**Mrpl42 Large ribosomal subunit protein mL42 in Rattus norvegicus**

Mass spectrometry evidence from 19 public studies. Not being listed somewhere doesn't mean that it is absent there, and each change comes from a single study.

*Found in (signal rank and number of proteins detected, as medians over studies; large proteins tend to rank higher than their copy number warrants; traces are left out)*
  heart — #1900 of 6400 (3 studies, 1300 to 3100)
  spinal cord — #1900 of 6000 (2 studies, 1000 to 2800)
  atrial cardiomyocytes — #1800 of 4400 (1 study)
  kidney — #2300 of 7300 (3 studies, 2000 to 3400)
  heart left ventricle — #1800 of 3300 (1 study)
  liver — #2300 of 4900 (2 studies, 1700 to 2800)
  heart primordium — #2900 of 7200 (1 study)
  INS-1 cells — #2400 of 5000 (1 study)
  primitive heart tube — #3100 of 7100 (1 study)
  left ventricle — #2900 of 5400 (1 study)
  right ventricle — #3200 of 5300 (1 study)
  cultured neuronal cells — #3700 of 6300 (1 study)
  INS-1E cells — #4700 of 10000 (1 study)
  left atrium — #3600 of 5600 (1 study)
  bone marrow mesenchymal stromal cells — #4200 of 7300 (1 study)
  right atrium — #3900 of 5700 (1 study)
  hippocampus — #5200 of 8900 (2 studies, 4800 to 5600)
  neurointermediate lobe of pituitary — #4800 of 7300 (2 studies, 4600 to 5000)

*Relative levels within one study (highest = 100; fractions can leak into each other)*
  fractions of INS-1E cells: membranes 100, whole 47, nucleus 43

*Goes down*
  Tbx18 transduction vs GFP transduction — neonatal rat ventricular myocytes in culture — 1.5× (n=5)

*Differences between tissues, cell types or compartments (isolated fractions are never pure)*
  membrane fraction vs total lysate — Rattus norvegicus INS-1E cells — 1.8× higher (n=3)